**tuba8l2 Tubulin alpha chain, Salmo salar**

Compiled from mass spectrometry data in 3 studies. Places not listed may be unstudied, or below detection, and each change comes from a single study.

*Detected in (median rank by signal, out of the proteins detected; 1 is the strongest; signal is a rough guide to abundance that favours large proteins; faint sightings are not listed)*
cerebellum	rank 68 of 9300 (1 study)
telencephalon	rank 81 of 9700 (1 study)
optic tectum	rank 86 of 9400 (1 study)
pituitary gland	rank 100 of 9400 (1 study)
medulla oblongata	rank 120 of 9100 (1 study)
skin mucus	rank 140 of 860 (1 study)
blood serum	rank 250 of 440 (1 study)